== Os03g0439500 Os03g0439500 protein, Oryza sativa ==

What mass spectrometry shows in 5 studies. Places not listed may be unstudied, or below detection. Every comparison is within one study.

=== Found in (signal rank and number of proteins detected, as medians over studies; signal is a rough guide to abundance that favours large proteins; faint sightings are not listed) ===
  shoot: no. 1500 of 4300 (1 study)
  shoot (Oryza sativa with Rhizoctonia solani): no. 1600 of 4300 (1 study)
  seedling: no. 2600 of 4200 (1 study)
  leaf: no. 3600 of 7500 (3 studies, 3200 to 3600)

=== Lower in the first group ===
  150 mM NaCl (12 h) vs untreated [leaves of two-week-old hydroponically grown rice plants]: 2.1x (n=3)